Canis lupus SMARCA5 SWI/SNF related, matrix associated, actin dependent regulator of chromatin, subfamily a, member 5

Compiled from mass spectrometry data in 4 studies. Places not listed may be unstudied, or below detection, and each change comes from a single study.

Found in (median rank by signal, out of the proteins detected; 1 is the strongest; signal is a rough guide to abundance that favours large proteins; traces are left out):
* endothelial colony-forming cells — no. 2000 of 7200 (1 study)
* MDCK cells (Canis lupus familiaris with Influenza A virus) — no. 930 of 1300 (1 study)
* SI-6 cells (Canis lupus familiaris with Influenza A virus) — no. 940 of 1300 (1 study)
* mammary tumor — no. 1200 of 2000 (1 study)

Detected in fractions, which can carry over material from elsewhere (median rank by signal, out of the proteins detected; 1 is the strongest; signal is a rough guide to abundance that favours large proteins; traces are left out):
* dog uterine stromal cells, extracellular vesicles — no. 580 of 2200 (1 study)